## NPF1.2 Protein NRT1/ PTR FAMILY 1.2 in Arabidopsis thaliana

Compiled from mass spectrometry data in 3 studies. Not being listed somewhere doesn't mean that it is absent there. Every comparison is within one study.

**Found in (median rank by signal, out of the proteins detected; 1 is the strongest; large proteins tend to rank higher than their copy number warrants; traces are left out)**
  seedling; #2500 of 4400 (2 studies, 1900 to 3000)

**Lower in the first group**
  leaves of mature rosette of Arabidopsis thaliana | ciaf1-1 mutant vs wild type Col-0 | 1.7x (n=2)
  8-day-old dark-grown seedlings of Arabidopsis thaliana | lon1-1 mutant vs wild type Col-0 | 1.5x (n=3)